At4g38790 (ER lumen protein retaining receptor family protein) in Arabidopsis thaliana

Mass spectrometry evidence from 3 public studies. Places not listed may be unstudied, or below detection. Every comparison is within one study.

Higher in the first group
• var1-1 mutant vs wild type, under cold stress at 12 °C [whole Arabidopsis thaliana plants]: 1.9x (n=3)
• carbon starvation vs control with carbon, in atg5 knockout [Arabidopsis thaliana plants]: 2.3x (n=4)
• carbon starvation vs control with carbon, in atg7 knockout [Arabidopsis thaliana plants]: 1.7x (n=4)

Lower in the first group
• imbibed (48 h) vs after-ripened seeds, monosomal fraction [seeds of Arabidopsis thaliana accession Cvi-0]: 5.8x (n=3)
• Cvi-0 vs Col-0, imbibed seeds, monosomal fraction [seeds of Arabidopsis thaliana accession Cvi-0 vs seeds of Arabidopsis thaliana accession Col-0]: 5.6x (n=3)